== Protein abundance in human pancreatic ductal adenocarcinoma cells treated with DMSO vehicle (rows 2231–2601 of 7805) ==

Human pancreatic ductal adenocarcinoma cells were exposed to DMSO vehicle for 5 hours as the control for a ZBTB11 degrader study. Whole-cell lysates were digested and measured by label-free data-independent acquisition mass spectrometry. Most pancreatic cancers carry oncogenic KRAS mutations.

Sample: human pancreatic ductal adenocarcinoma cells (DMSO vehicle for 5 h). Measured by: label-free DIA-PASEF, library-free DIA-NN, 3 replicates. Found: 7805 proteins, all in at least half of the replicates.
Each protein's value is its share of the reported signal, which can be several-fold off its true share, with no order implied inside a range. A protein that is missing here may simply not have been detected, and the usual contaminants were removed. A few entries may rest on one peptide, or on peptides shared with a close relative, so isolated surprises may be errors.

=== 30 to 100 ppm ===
gene	protein_name
AAMP	Angio-associated migratory cell protein
ABT1	Activator of basal transcription 1
ACAP2	Arf-GAP with coiled-coil, ANK repeat and PH domain-containing protein 2
ACOX1	Peroxisomal acyl-coenzyme A oxidase 1
ACTG2	Actin, gamma-enteric smooth muscle
AFG2A	ATPase family gene 2 protein homolog A
AHCTF1	Protein ELYS
AK6	Adenylate kinase isoenzyme 6
AKT1S1	Proline-rich AKT1 substrate 1
ALDH5A1	Succinate-semialdehyde dehydrogenase, mitochondrial
ALG10	Dol-P-Glc:Glc(2)Man(9)GlcNAc(2)-PP-Dol alpha-1,2-glucosyltransferase
ALKBH5	RNA demethylase ALKBH5
ANAPC7	Anaphase-promoting complex subunit 7
ANKFY1	Rabankyrin-5
ANKRD50	Ankyrin repeat domain-containing protein 50
APOOL	MICOS complex subunit MIC27
ARFGAP2	ADP-ribosylation factor GTPase-activating protein 2
ARHGAP17	Rho GTPase-activating protein 17
ARHGEF2	Rho guanine nucleotide exchange factor 2
ARK2N	Protein ARK2N
ARL8B	ADP-ribosylation factor-like protein 8B
ARMC8	Armadillo repeat-containing protein 8
ARMT1	Damage-control phosphatase ARMT1
ARPIN	Arpin
ARRB2	Beta-arrestin-2
ASB6	Ankyrin repeat and SOCS box protein 6
ASPSCR1	Tether containing UBX domain for GLUT4
ATG9A	Autophagy-related protein 9A
ATXN10	Ataxin-10
BAZ2A	Bromodomain adjacent to zinc finger domain protein 2A
BCAS2	Pre-mRNA-splicing factor SPF27
BCAS3	BCAS3 microtubule associated cell migration factor
BCKDHB	2-oxoisovalerate dehydrogenase subunit beta, mitochondrial
BUD23	18S rRNA (guanine-N(7))-methyltransferase
BUD31	Protein BUD31 homolog
C1D	Nuclear nucleic acid-binding protein C1D
C8orf82	UPF0598 protein C8orf82
C9orf78	Splicing factor C9orf78
CALD1	Caldesmon
CARHSP1	Calcium-regulated heat-stable protein 1
CASP8	Caspase-8
CCDC43	Coiled-coil domain-containing protein 43
CDK11A	Cyclin-dependent kinase 11A
CDK5	Cyclin-dependent kinase 5
CDK5RAP3	CDK5 regulatory subunit-associated protein 3
CEP97	Centrosomal protein of 97 kDa
CLASP1	CLIP-associating protein 1
CLIC4	Chloride intracellular channel protein 4
CLPB	Mitochondrial disaggregase
CLTA	Clathrin light chain A
CMSS1	Protein CMSS1
CNOT3	CCR4-NOT transcription complex subunit 3
CNOT9	CCR4-NOT transcription complex subunit 9
COMT	Catechol O-methyltransferase
COPS3	COP9 signalosome complex subunit 3
COPS7B	COP9 signalosome complex subunit 7b
COQ3	Ubiquinone biosynthesis O-methyltransferase, mitochondrial
CORO1A	Coronin-1A
CORO1B	Coronin-1B
COX7A2	Cytochrome c oxidase subunit 7A2, mitochondrial
CRIP2	Cysteine-rich protein 2
CSNK1A1	Casein kinase I isoform alpha
CSNK1E	Casein kinase I isoform epsilon
CST3	Cystatin-C
CSTF2	Cleavage stimulation factor subunit 2
CTDSPL2	CTD small phosphatase-like protein 2
CUSTOS	Protein CUSTOS
CWF19L1	CWF19-like protein 1
CYSTM1	Cysteine-rich and transmembrane domain-containing protein 1
DBI	Acyl-CoA-binding protein
DCAF7	DDB1- and CUL4-associated factor 7
DCAKD	Dephospho-CoA kinase domain-containing protein
DCTD	Deoxycytidylate deaminase
DDI2	Protein DDI1 homolog 2
DDX41	Probable ATP-dependent RNA helicase DDX41
DDX51	ATP-dependent RNA helicase DDX51
DDX52	Probable ATP-dependent RNA helicase DDX52
DEF6	Differentially expressed in FDCP 6 homolog
DENND4C	DENN domain-containing protein 4C
DHTKD1	2-oxoadipate dehydrogenase complex component E1
DHX16	Pre-mRNA-splicing factor ATP-dependent RNA helicase DHX16
DHX38	Pre-mRNA-splicing factor ATP-dependent RNA helicase PRP16
DNAJC11	DnaJ homolog subfamily C member 11
DNAJC13	DnaJ homolog subfamily C member 13
DNAJC9	DnaJ homolog subfamily C member 9
DNLZ	DNL-type zinc finger protein
DOCK7	Dedicator of cytokinesis protein 7
DPH2	2-(3-amino-3-carboxypropyl)histidine synthase subunit 2
DPP7	Dipeptidyl peptidase 2
DPYSL5	Dihydropyrimidinase-related protein 5
DRG2	Developmentally-regulated GTP-binding protein 2
DUS3L	tRNA-dihydrouridine(47) synthase [NAD(P)(+)]-like
EGLN1	Egl nine homolog 1
EHMT1	Histone-lysine N-methyltransferase EHMT1
EIF2B1	Translation initiation factor eIF2B subunit alpha
EIF2B2	Translation initiation factor eIF2B subunit beta
EIF4EBP1	Eukaryotic translation initiation factor 4E-binding protein 1
EMC4	ER membrane protein complex subunit 4
EMC6	ER membrane protein complex subunit 6
EPHA4	Ephrin type-A receptor 4
EPS15L1	Epidermal growth factor receptor substrate 15-like 1
ERAP1	Endoplasmic reticulum aminopeptidase 1
ERBIN	Erbin
ERCC6L	DNA excision repair protein ERCC-6-like
ERI1	3'-5' exoribonuclease 1
EXOC2	Exocyst complex component 2
FAF1	FAS-associated factor 1
FAHD1	Oxaloacetate tautomerase FAHD1, mitochondrial
FAM20B	Glycosaminoglycan xylosylkinase
FAM3C	Protein FAM3C
FBXO22	F-box only protein 22
FBXO7	F-box only protein 7
FECH	Ferrochelatase, mitochondrial
FERMT1	Fermitin family homolog 1
FNBP4	Formin-binding protein 4
FTO	Alpha-ketoglutarate-dependent dioxygenase FTO
GABPA	GA-binding protein alpha chain
GBA1	Lysosomal acid glucosylceramidase
GBF1	Golgi-specific brefeldin A-resistance guanine nucleotide exchange factor 1
GFM2	Ribosome-releasing factor 2, mitochondrial
GLYR1	Cytokine-like nuclear factor N-PAC
GMFB	Glia maturation factor beta
GMPPB	Mannose-1-phosphate guanylyltransferase catalytic subunit beta
GNE	Bifunctional UDP-N-acetylglucosamine 2-epimerase/N-acetylmannosamine kinase
GNL2	Nucleolar GTP-binding protein 2
GPAT3	Glycerol-3-phosphate acyltransferase 3
GPKOW	G-patch domain and KOW motifs-containing protein
GSN	Gelsolin
GSTM1	Glutathione S-transferase Mu 1
GTF2E1	General transcription factor IIE subunit 1
GTF3C3	General transcription factor 3C polypeptide 3
GTPBP10	GTP-binding protein 10
GUK1	Guanylate kinase
H6PD	GDH/6PGL endoplasmic bifunctional protein
HDAC2	Histone deacetylase 2
HELLS	Lymphoid-specific helicase
HIP1	Huntingtin-interacting protein 1
HMCES	Abasic site processing protein HMCES
HMGN4	High mobility group nucleosome-binding domain-containing protein 4
HNRNPLL	Heterogeneous nuclear ribonucleoprotein L-like
HPF1	Histone PARylation factor 1
HSPBP1	Hsp70-binding protein 1
HYI	Putative hydroxypyruvate isomerase
IBA57	Iron-sulfur cluster assembly factor IBA57, mitochondrial
ILKAP	Integrin-linked kinase-associated serine/threonine phosphatase 2C
INTS11	Integrator complex subunit 11
ISCA1	Iron-sulfur cluster assembly 1 homolog, mitochondrial
KGD4	Alpha-ketoglutarate dehydrogenase component 4
KIF4A	Chromosome-associated kinesin KIF4A
KRR1	KRR1 small subunit processome component homolog
KTI12	Protein KTI12 homolog
LBR	Delta(14)-sterol reductase LBR
LEO1	RNA polymerase-associated protein LEO1
LLGL1	Lethal(2) giant larvae protein homolog 1
LPP	Lipoma-preferred partner
LRBA	Lipopolysaccharide-responsive and beige-like anchor protein
LRP10	Low-density lipoprotein receptor-related protein 10
LRPAP1	Alpha-2-macroglobulin receptor-associated protein
LRRFIP2	Leucine-rich repeat flightless-interacting protein 2
LYN	Tyrosine-protein kinase Lyn
LYPLAL1	Lysophospholipase-like protein 1
MACF1	Microtubule-actin cross-linking factor 1, isoforms 1/2/3/4/5
MAP2K1	Dual specificity mitogen-activated protein kinase kinase 1
MBLAC2	Acyl-coenzyme A thioesterase MBLAC2
MECP2	Methyl-CpG-binding protein 2
METAP2	Methionine aminopeptidase 2
MGME1	Mitochondrial genome maintenance exonuclease 1
MIA3	Transport and Golgi organization protein 1 homolog
MLPH	Melanophilin
MRM1	rRNA methyltransferase 1, mitochondrial
MRPL28	Large ribosomal subunit protein bL28m
MRPL30	Large ribosomal subunit protein uL30m
MRPS18A	Large ribosomal subunit protein mL66
MRPS18B	Small ribosomal subunit protein mS40
MRPS31	Small ribosomal subunit protein mS31
MRPS6	Small ribosomal subunit protein bS6m
MRPS7	Small ribosomal subunit protein uS7m
MRPS9	Small ribosomal subunit protein uS9m
MT-ATP6	ATP synthase F(0) complex subunit a
MTA1	Metastasis-associated protein MTA1
MTCH1	Mitochondrial carrier homolog 1
MTIF2	Translation initiation factor IF-2, mitochondrial
NAA35	N-alpha-acetyltransferase 35, NatC auxiliary subunit
NAA50	N-alpha-acetyltransferase 50
NAT14	Probable N-acetyltransferase 14
NCDN	Neurochondrin
NDUFA7	NADH dehydrogenase [ubiquinone] 1 alpha subcomplex subunit 7
NDUFAF7	Protein arginine methyltransferase NDUFAF7, mitochondrial
NDUFS7	NADH dehydrogenase [ubiquinone] iron-sulfur protein 7, mitochondrial
NDUFS8	NADH dehydrogenase [ubiquinone] iron-sulfur protein 8, mitochondrial
NEK9	Serine/threonine-protein kinase Nek9
NELFE	Negative elongation factor E
NFIC	Nuclear factor 1 C-type
NFS1	Cysteine desulfurase
NFU1	NFU1 iron-sulfur cluster scaffold homolog, mitochondrial
NGEF	Ephexin-1
NIF3L1	NIF3-like protein 1
NOP9	Nucleolar protein 9
NRF1	Nuclear respiratory factor 1
NSUN5	28S rRNA (cytosine-C(5))-methyltransferase
NUCB1	Nucleobindin-1
NUFIP2	FMR1-interacting protein NUFIP2
NUP50	Nuclear pore complex protein Nup50
NUP62	Nuclear pore glycoprotein p62
NUP88	Nuclear pore complex protein Nup88
OSBPL9	Oxysterol-binding protein-related protein 9
OSGEPL1	tRNA N6-adenosine threonylcarbamoyltransferase, mitochondrial
OTUD7B	OTU domain-containing protein 7B
OXCT1	Succinyl-CoA:3-ketoacid coenzyme A transferase 1, mitochondrial
P4HA1	Prolyl 4-hydroxylase subunit alpha-1
PACSIN2	Protein kinase C and casein kinase substrate in neurons protein 2
PAPSS1	Bifunctional 3'-phosphoadenosine 5'-phosphosulfate synthase 1
PARN	Poly(A)-specific ribonuclease PARN
PATL1	Protein PAT1 homolog 1
PC	Pyruvate carboxylase, mitochondrial
PCNP	PEST proteolytic signal-containing nuclear protein
PDE12	2',5'-phosphodiesterase 12
PDE6D	Retinal rod rhodopsin-sensitive cGMP 3',5'-cyclic phosphodiesterase subunit delta
PEX11B	Peroxisomal membrane protein 11B
PICALM	Phosphatidylinositol-binding clathrin assembly protein
PIGK	GPI-anchor transamidase
PIK3C3	Phosphatidylinositol 3-kinase catalytic subunit type 3
PIN4	Peptidyl-prolyl cis-trans isomerase NIMA-interacting 4
PITHD1	PITH domain-containing protein 1
PLAA	Phospholipase A-2-activating protein
PLBD2	Putative phospholipase B-like 2
PLIN2	Perilipin-2
PLXNB2	Plexin-B2
PNO1	RNA-binding protein PNO1
PNPLA2	Patatin-like phospholipase domain-containing protein 2
POLD2	DNA polymerase delta subunit 2
POLR1B	DNA-directed RNA polymerase I subunit RPA2
POLR1C	DNA-directed RNA polymerases I and III subunit RPAC1
POLR1D	DNA-directed RNA polymerases I and III subunit RPAC2
POLR2A	DNA-directed RNA polymerase II subunit RPB1
POLR2C	DNA-directed RNA polymerase II subunit RPB3
POLR2G	DNA-directed RNA polymerase II subunit RPB7
POLRMT	DNA-directed RNA polymerase, mitochondrial
POP1	Ribonucleases P/MRP protein subunit POP1
PPAT	Amidophosphoribosyltransferase
PPIC	Peptidyl-prolyl cis-trans isomerase C
PPIL3	Peptidyl-prolyl cis-trans isomerase-like 3
PPP2R5C	Serine/threonine-protein phosphatase 2A 56 kDa regulatory subunit gamma isoform
PPP2R5E	Serine/threonine-protein phosphatase 2A 56 kDa regulatory subunit epsilon isoform
PPT1	Palmitoyl-protein thioesterase 1
PQBP1	Polyglutamine-binding protein 1
PRAF2	PRA1 family protein 2
PRCP	Lysosomal Pro-X carboxypeptidase
PREB	Guanine nucleotide-exchange factor SEC12
PRKAA1	5'-AMP-activated protein kinase catalytic subunit alpha-1
PRKRA	Interferon-inducible double-stranded RNA-dependent protein kinase activator A
PRMT3	Protein arginine N-methyltransferase 3
PRPF38A	Pre-mRNA-splicing factor 38A
PRRC2C	Protein PRRC2C
PRSS3	Trypsin-3
PSAP	Prosaposin
PSME4	Proteasome activator complex subunit 4
PSMG2	Proteasome assembly chaperone 2
PTGR1	Prostaglandin reductase 1
PTPRA	Receptor-type tyrosine-protein phosphatase alpha
PURA	Transcriptional activator protein Pur-alpha
PVR	Poliovirus receptor
PYM1	Partner of Y14 and mago
Q6ZSR9	Uncharacterized protein FLJ45252
RAB31	Ras-related protein Rab-31
RAB32	Ras-related protein Rab-32
RABEPK	Rab9 effector protein with kelch motifs
RABGAP1	Rab GTPase-activating protein 1
RANBP6	Ran-binding protein 6
RBBP6	E3 ubiquitin-protein ligase RBBP6
RBMS1	RNA-binding motif, single-stranded-interacting protein 1
RCC1L	RCC1-like G exchanging factor-like protein
RFC1	Replication factor C subunit 1
RNF14	E3 ubiquitin-protein ligase RNF14
RNF2	E3 ubiquitin-protein ligase RING2
RNF20	E3 ubiquitin-protein ligase BRE1A
RNF40	E3 ubiquitin-protein ligase BRE1B
RPIA	Ribose-5-phosphate isomerase
RPL36	Large ribosomal subunit protein eL36
RPL36A	Large ribosomal subunit protein eL42
RPP38	Ribonuclease P protein subunit p38
RPS6KA3	Ribosomal protein S6 kinase alpha-3
RRM2	Ribonucleoside-diphosphate reductase subunit M2
RTL8C	Retrotransposon Gag-like protein 8C
SAP18	Histone deacetylase complex subunit SAP18
SAP30BP	SAP30-binding protein
SAR1B	Small COPII coat GTPase SAR1B
SARS1	Serine--tRNA ligase, cytoplasmic
SARS2	Serine--tRNA ligase, mitochondrial
SART1	U4/U6.U5 tri-snRNP-associated protein 1
SEC16A	Protein transport protein Sec16A
SETD3	Actin-histidine N-methyltransferase
SGSH	N-sulphoglucosamine sulphohydrolase
SIN3A	Paired amphipathic helix protein Sin3a
SLC16A1	Monocarboxylate transporter 1
SLC25A22	Mitochondrial glutamate carrier 1
SLC27A4	Long-chain fatty acid transport protein 4
SLC30A1	Proton-coupled zinc antiporter SLC30A1
SLC35B2	Adenosine 3'-phospho 5'-phosphosulfate transporter 1
SLC5A3	Sodium/myo-inositol cotransporter
SLTM	SAFB-like transcription modulator
SMAP	Small acidic protein
SMARCC1	SWI/SNF complex subunit SMARCC1
SMN1	Survival motor neuron protein
SNTB2	Beta-2-syntrophin
SNX17	Sorting nexin-17
SNX27	Sorting nexin-27
SNX9	Sorting nexin-9
SORBS3	Vinexin
SPAG7	Sperm-associated antigen 7
SRP19	Signal recognition particle 19 kDa protein
SRSF4	Serine/arginine-rich splicing factor 4
SRXN1	Sulfiredoxin-1
STX8	Syntaxin-8
SUN1	SUN domain-containing protein 1
TAP1	Antigen peptide transporter 1
TAX1BP3	Tax1-binding protein 3
TBC1D5	TBC1 domain family member 5
TBL2	Transducin beta-like protein 2
TECPR1	Tectonin beta-propeller repeat-containing protein 1
TECPR2	Tectonin beta-propeller repeat-containing protein 2
TERF2	Telomeric repeat-binding factor 2
TFAP2A	Transcription factor AP-2-alpha
TFB1M	Dimethyladenosine transferase 1, mitochondrial
THEM4	Acyl-coenzyme A thioesterase THEM4
THEM6	Protein THEM6
THNSL1	Threonine synthase-like 1
THOC5	THO complex subunit 5
THOC7	THO complex subunit 7
TIPRL	TIP41-like protein
TMCO1	Calcium load-activated calcium channel
TMED4	Transmembrane emp24 domain-containing protein 4
TMEM245	Transmembrane protein 245
TMEM70	Transmembrane protein 70, mitochondrial
TMX4	Thioredoxin-related transmembrane protein 4
TNPO2	Transportin-2
TOR1A	Torsin-1A
TOR1B	Torsin-1B
TP53I3	Quinone oxidoreductase PIG3
TRMT2A	tRNA (uracil-5-)-methyltransferase homolog A
TSG101	Tumor susceptibility gene 101 protein
TUBA3C/TUBA3D/TUBA3E/…	Tubulin alpha-3C chain
TUBGCP2	Gamma-tubulin complex component 2
TXNDC9	Thioredoxin domain-containing protein 9
TXNRD2	Thioredoxin reductase 2, mitochondrial
UBA3	NEDD8-activating enzyme E1 catalytic subunit
UBAC2	Ubiquitin-associated domain-containing protein 2
UBE2E3	Ubiquitin-conjugating enzyme E2 E3
UBE2Q1	Ubiquitin-conjugating enzyme E2 Q1
UBE2V1	Ubiquitin-conjugating enzyme E2 variant 1
UBE2Z	Ubiquitin-conjugating enzyme E2 Z
UBL4A	Ubiquitin-like protein 4A
UFC1	Ubiquitin-fold modifier-conjugating enzyme 1
UHRF1	E3 ubiquitin-protein ligase UHRF1
USP24	Ubiquitin carboxyl-terminal hydrolase 24
USP39	Ubiquitin carboxyl-terminal hydrolase 39
USP8	Ubiquitin carboxyl-terminal hydrolase 8
USP9X	Ubiquitin carboxyl-terminal hydrolase 9X
VCPIP1	Deubiquitinating protein VCPIP1
VRK1	Serine/threonine-protein kinase VRK1
WBP11	WW domain-binding protein 11
WDR43	WD repeat-containing protein 43
WDR46	WD repeat-containing protein 46
WDR70	WD repeat-containing protein 70
WDR75	WD repeat-containing protein 75
WDR86	WD repeat-containing protein 86
XAB2	Pre-mRNA-splicing factor SYF1
YRDC	Threonylcarbamoyl-AMP synthase
YTHDF3	YTH domain-containing family protein 3
ZC3H13	Zinc finger CCCH domain-containing protein 13
ZW10	Centromere/kinetochore protein zw10 homolog